Title: MMP1156 (CMD domain-containing protein) in Methanococcus maripaludis [Q6LY37]

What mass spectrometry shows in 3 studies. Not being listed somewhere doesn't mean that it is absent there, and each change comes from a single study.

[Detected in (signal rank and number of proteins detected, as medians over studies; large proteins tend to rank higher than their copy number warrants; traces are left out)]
- cultured cells (Methanococcus maripaludis with Desulfovibrio vulgaris); no. 100 of 3000 (1 study)
- cultured cells; no. 80 of 730 (3 studies, 72 to 200)

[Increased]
- syntrophic coculture of Methanococcus maripaludis and Desulfovibrio vulgaris | HR2 coculture sample 300 vs ancestral coculture | 1.7× (n=5)
- syntrophic coculture of Methanococcus maripaludis and Desulfovibrio vulgaris | HR2 coculture sample 1000 vs ancestral coculture | 1.9× (n=5)